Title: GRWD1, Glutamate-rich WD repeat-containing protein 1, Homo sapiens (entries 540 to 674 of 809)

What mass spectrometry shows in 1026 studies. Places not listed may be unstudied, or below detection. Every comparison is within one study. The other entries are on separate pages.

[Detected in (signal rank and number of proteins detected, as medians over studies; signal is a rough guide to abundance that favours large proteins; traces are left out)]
• bronchoalveolar lavage fluid [rank 2900 of 4600 (1 study)]
• cancer-associated fibroblasts [rank 3500 of 6700 (2 studies, 2600 to 4500)]
• articular chondrocytes [rank 3700 of 7200 (1 study)]
• peripheral blood leukocytes [rank 2800 of 4100 (1 study)]
• colon goblet cells [rank 3600 of 6800 (1 study)]
• LGG275 astrocytoma cells [rank 3300 of 5300 (1 study)]
• ovarian tumor [rank 3800 of 7300 (3 studies, 3500 to 4000)]
• exocrine pancreas [rank 3700 of 6700 (1 study)]
• HFFF-TERT fibroblasts (Homo sapiens with Human betaherpesvirus 5) [rank 3800 of 7000 (2 studies, 3300 to 4300)]
• kidney [rank 3600 of 6400 (1 study)]
• HFF-1 cells (Homo sapiens with Human betaherpesvirus 5) [rank 3200 of 5100 (1 study)]
• nasal epithelium ALI culture (Homo sapiens with Severe acute respiratory syndrome coronavirus 2) [rank 3000 of 4300 (1 study)]
• skin tumor [rank 3700 of 6500 (1 study)]
• jejunal enterocytes [rank 3600 of 6200 (1 study)]
• soleus muscle [rank 3500 of 5800 (1 study)]
• microglia [rank 4000 of 7200 (1 study)]
• SNU-423 cells [rank 3800 of 6600 (1 study)]
• liver [rank 3600 of 5800 (4 studies, 2900 to 5400)]
• iPSC-derived dopaminergic neurons [rank 4500 of 8800 (1 study)]
• cervical squamous cell carcinoma cells [rank 3800 of 6300 (1 study)]
• thoracic aorta [rank 4000 of 6800 (1 study)]
• differentiated neural progenitor cells [rank 3700 of 5900 (1 study)]
• iPSC-derived macrophages [rank 4100 of 7200 (2 studies, 3400 to 4900)]
• midbrain organoids [rank 3900 of 6300 (1 study)]
• renal proximal tubular epithelial cells [rank 3900 of 6400 (1 study)]
• anterior lens capsule [rank 3600 of 5500 (1 study)]
• renal proximal tubular epithelial cells (Homo sapiens with BK polyomavirus) [rank 3900 of 6400 (1 study)]
• CaOV3 cells [rank 3500 of 5000 (1 study)]
• mammary xenograft tumor (Homo sapiens with Mus musculus) [rank 4500 of 8100 (1 study)]
• vertebra [rank 3800 of 5700 (1 study)]
• tumor [rank 4000 of 6200 (1 study)]
• HFFF2 cells [rank 4300 of 6700 (1 study)]
• pancreatic islets [rank 4000 of 5800 (2 studies, 3200 to 4700)]
• placenta barrier model [rank 4400 of 7000 (1 study)]
• cultured adipocytes [rank 4100 of 6000 (1 study)]
• myocardium [rank 4100 of 6000 (1 study)]
• hepatic stellate cells [rank 4200 of 6400 (1 study)]
• exocrine pancreas parenchyma [rank 4100 of 5900 (1 study)]
• liver spheroids [rank 4100 of 5900 (1 study)]
• liver sinusoidal endothelial cells [rank 4500 of 6800 (1 study)]
• kidney tubulointerstitium [rank 4600 of 6800 (1 study)]
• prefrontal cortex [rank 5200 of 8500 (1 study)]
• GSC456 glioblastoma stem cells [rank 4800 of 7000 (1 study)]
• pancreatic neuroendocrine neoplasm [rank 4800 of 7000 (1 study)]

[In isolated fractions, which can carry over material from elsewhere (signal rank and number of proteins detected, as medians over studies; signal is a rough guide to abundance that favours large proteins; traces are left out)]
• HEK293 cells, polysome fractions 9-10 [rank 230 of 2900 (1 study)]
• HEK293 cells, Sarkosyl-soluble fraction [rank 390 of 3300 (1 study)]
• Huh7 cells, polysomes (Homo sapiens with Zika virus) [rank 230 of 960 (1 study)]
• Huh7 cells, polysomes [rank 230 of 990 (1 study)]
• MEG-01 cells, secretome [rank 360 of 2300 (1 study)]
• naive pluripotent stem cells, chromatin [rank 590 of 5600 (1 study)]
• Huh7 cells, polysomes (Homo sapiens with Poliovirus) [rank 250 of 990 (1 study)]
• Huh7 cells, polysomes (Homo sapiens with Dengue virus) [rank 250 of 880 (1 study)]
• HEK293 cells, polysome fractions 11-20 [rank 420 of 2300 (1 study)]
• U2OS cells, chromatin [rank 560 of 3600 (2 studies, 320 to 810)]
• MHCC97L cells, extracellular vesicles [rank 360 of 1500 (1 study)]
• HEK293 cells, cytosol [rank 570 of 3500 (1 study)]
• IMR-90 cells, insoluble fraction [rank 880 of 7300 (1 study)]
• HEK293T cells, microsomes [rank 830 of 6400 (1 study)]
• HEK293 cells, chromatin [rank 700 of 4500 (1 study)]
• MHCCLM3 cells, extracellular vesicles [rank 420 of 1500 (1 study)]
• SiHa cells, cytoplasm [rank 560 of 2200 (1 study)]
• HEK293 cells, exported nanoparticle-condensate complexes [rank 620 of 2500 (1 study)]
• Jurkat cells, extracellular vesicles [rank 770 of 3600 (1 study)]
• U2OS cells, microtubule-enriched residue [rank 690 of 2800 (1 study)]
• KBM-7 cells, chromatin [rank 740 of 3200 (1 study)]
• HEK293T cells, extracellular vesicles [rank 900 of 4200 (1 study)]
• HEK293T cells, FUS droplets [rank 700 of 2400 (1 study)]
• BLaER1 cells, chromatin [rank 1100 of 4800 (1 study)]
• HEK293F cells, nucleus [rank 1100 of 5100 (1 study)]
• HEK293 cells, nucleoplasm [rank 940 of 3700 (2 studies)]
• HCT116 cells, nucleus [rank 960 of 3700 (2 studies, 720 to 1200)]
• HCT116 cells, cytoplasm [rank 910 of 3200 (1 study)]
• HCT116 cells, membranes [rank 990 of 3800 (1 study)]
• virions (Zaire ebolavirus with Homo sapiens) [rank 950 of 3300 (1 study)]
• BEAS-2B cells, nucleus [rank 990 of 3600 (1 study)]
• HEK293F cells, cytoplasm [rank 1300 of 5700 (1 study)]
• pancreatic cancer cell lines, culture medium [rank 1200 of 4100 (1 study)]
• NGP cells, plasma membrane [rank 1500 of 5500 (1 study)]
• fibroblasts, cytosol (Homo sapiens with Murine respirovirus) [rank 1700 of 5900 (1 study)]

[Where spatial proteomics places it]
• nucleus [U2OS cells, NCI-H1975 cells, NCI-H2009 cells, NCI-H727 cells, Flp-In 293 cells, HEK293 cells, THP-1 cells, iNeurons, CFBE41o- cells]

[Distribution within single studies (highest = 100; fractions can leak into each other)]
• RS4;11 cells cell surface 100, BEL-1 cells cell surface 64, EBV B lymphoblastoid cells cell surface 58, KOPN-8 cells cell surface 58, down to BV-173 cells cell surface 26
• NB4 cells 100, SET-2 cells 84, KG-1a cells 63, KG-1 cells 56, down to THP-1 cells 18
• SU.86.86 cells 100, KYSE-270 cells 99, COR-L24 cells 52, TT cells 42
• HLE cells 100, HuH-1 cells 93, HLF cells 92, PLC/PRF/5 cells 90, down to SNU-387 cells 24
• BLM cells 100, Jurkat cells 99, SK-MEL-147 cells 91, LPS141 cells 80, down to MCF7 cells 38
• MIA PaCa-2 cells 100, SW1990 cells 86, HPAC cells 76, AsPC-1 cells 76, down to Panc 10.05 cells 52
• HLE cells 100, HuH-1 cells 94, HLF cells 92, PLC/PRF/5 cells 90, down to SNU-387 cells 24
• KURAMOCHI cells 100, JHOC-5 cells 83, SK-OV-3 cells 77, A2780 cells 77, down to CaOV3 cells 37
• fractions of HEK293T cells: microsomes 100, REEP5-positive ER membrane vesicles 41, whole 31
• fractions of HEK293T cells: microsomes 100, SEC61b-positive ER membrane vesicles 65, whole 27
• fractions of MDA-MB-231 cells: large extracellular vesicles 100, small extracellular vesicles 90, blebbisomes 26, motile vesicles 21

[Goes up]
• ITM2B knockdown vs control [migrasomes purified from human 786-O renal carcinoma cells]: 1.6-fold (n=3)
• gemcitabine (20 nM, 24 h) vs untreated [human A375 melanoma cells]: 1.6-fold (n=3)
• NS1 G184R vs NS1 G184 virus (dsRNA-binding mutant, F103/M106 background) [human A549 cells]: 2-fold (n=6)
• SARS-CoV-2 infection vs mock [primary human brain astrocytes cultured from healthy cortical tissue]: 1.3-fold (n=3)
• EBV infection (2 days) vs uninfected [primary B cells isolated from human peripheral blood and cultured]: 1.8-fold (n=3)
• EBV infection (4 days) vs uninfected [primary B cells isolated from human peripheral blood and cultured]: 2-fold (n=3)
• EBV infection (7 days) vs uninfected [primary B cells isolated from human peripheral blood and cultured]: 1.8-fold (n=3)
• EBV infection (14 days) vs uninfected [primary B cells isolated from human peripheral blood and cultured]: 1.4-fold (n=3)
• SARS-CoV-2 infection (24 h) vs mock [human Calu-3 cells]: 1.4-fold (n=3)
• development group (neonates and infants) vs children and adults [brain microvessels isolated from post-mortem human cortex]: 1.9-fold (n=10)
• 48 h after BCR stimulation vs before stimulation [primary chronic lymphocytic leukemia B cells from peripheral blood of patients, cultured ex vivo]: 1.6-fold (n=6)
• colorectal cancer tumor vs adjacent normal tissue [colon tissue from colorectal cancer patients]: 1.9-fold (n=45)
• heat shock vs control [crude chromatin fraction of human HEK293 cells]: 1.9-fold (n=3)
• heat shock followed by recovery vs control [crude chromatin fraction of human HEK293 cells]: 1.8-fold (n=3)
• hypoxia (1% O2, 1 week) vs normoxia (21% O2) [human HEK293 wild-type cells]: 2-fold (n=3)
• MERS-CoV infection (24 h) vs mock [human Huh7 hepatoma cells]: 1.4-fold (n=3)
• iPSC 201B7 vs parental dermal fibroblasts [human induced pluripotent stem cells 201B7 vs human dermal fibroblasts HDF1388 in culture]: 4.3-fold (n=3)
• chronic BRAF-inhibitor resistant vs parental, both DMSO-treated [human K029A melanoma cells]: 1.8-fold (n=3)
• hepatocellular carcinoma tumor vs adjacent non-tumor tissue [liver tissue from patients with hepatocellular carcinoma]: 3.6-fold (n=124)
• hepatocellular carcinoma tumor vs adjacent non-tumorous liver [immune cell-depleted cell pellets (tumor, hepatocyte and stromal cells) from liver tissue of patients with hepatocellular carcinoma]: 1.7-fold (n=29)
• apalutamide-resistant vs parental [human LNCaP prostate cancer cells grown as 3D organoids in matrix]: quantified only in Apalutamide-resistant 3D (n=4)
• lung tumor vs normal tumor-adjacent tissue [lung tissue of non-small cell lung cancer patients]: 1.5-fold (n=25)
• stimulation (anti-CD3/CD28, IL-12, IL-18, 18 h) vs IL-2 only [IL-2 expanded human MAIT cells isolated from blood and cultured]: 1.6-fold (n=4)
• 12 h after enzymatic dissociation vs undissociated monolayer [human induced pluripotent stem cell-derived retinal pigment epithelium monolayers]: 1.5-fold (n=3)
• 48 h after enzymatic dissociation vs undissociated monolayer [human induced pluripotent stem cell-derived retinal pigment epithelium monolayers]: 1.5-fold (n=3)
• Semliki Forest virus infection vs mock [human THP-1 cells]: 2.2-fold (n=4)
• 32 °C vs 37 °C in CPSF6 knockdown cells [human U-2 OS osteosarcoma cells]: 1.6-fold (n=4)
• H2O2 (60 min) vs untreated [chromatin fraction of human U2OS cells]: 1.7-fold (n=4)
• etoposide-resistant WERI-ETOR vs parental WERI-RB1 [human WERI-RB1 retinoblastoma cells]: 1.6-fold (n=5)

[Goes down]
• PRDX6 knockdown vs control siRNA [human A549 lung carcinoma cells]: 1.6-fold (n=3)
• PRDX6 knockdown vs control siRNA, both with 4 Gy ionizing radiation [human A549 lung carcinoma cells]: 2.2-fold (n=3)
• tazemetostat vs DMSO, wild-type HIV-1 infection [human CD4+ T cells infected in vitro with wild-type HIV-1]: 1.9-fold (n=6)
• TWS119 (7 µmol/L) vs DMSO [chronically stimulated human primary CD8+ T cells expanded in culture]: 1.6-fold (n=3)
• day 43 vs day 0 of differentiation [human cerebral organoids derived from stem cells]: 1.4-fold (n=4)
• day 70 vs day 0 of differentiation [human cerebral organoids derived from stem cells]: 1.7-fold (n=4)
• day 120 vs day 0 of differentiation [human cerebral organoids derived from stem cells]: 1.7-fold (n=4)
• neurons vs neural progenitor cells [cortical neurons differentiated from human induced pluripotent stem cells vs neural progenitor cells differentiated from human induced pluripotent stem cells]: quantified only in NPC (n=6)
• cortical organoids (IDMA medium) vs undifferentiated iPSCs [10-week cortical organoids differentiated from human induced pluripotent stem cells vs human induced pluripotent stem cells (UCLiOO017-A-1 line)]: 4.7-fold (n=3)
• 14 days of differentiation (PBS) vs undifferentiated [human neural stem cells differentiated in culture for 14 days vs human neural stem cells in culture]: 1.7-fold (n=3)
• 3D bioreactor vs 2D plate culture, exomeres [conditioned medium of human DiFi colorectal cancer cells]: quantified only in Exomere 2D (n=3)
• embryoid body differentiation vs undifferentiated stem cells [embryoid bodies differentiated from human HS980 embryonic stem cells vs human HS980 embryonic stem cells]: 1.4-fold (n=3)
• gefitinib-resistant HCC827/GR vs parental HCC827 [human HCC827 lung adenocarcinoma cells]: 2.3-fold (n=3)
• MRPS27 knockout vs wild type [human HEK293 cells]: 2-fold (n=4)
• chronic heat stress 39 °C for 4 days vs 37 °C, wild type [human HEK293T cells]: 1.6-fold (n=3)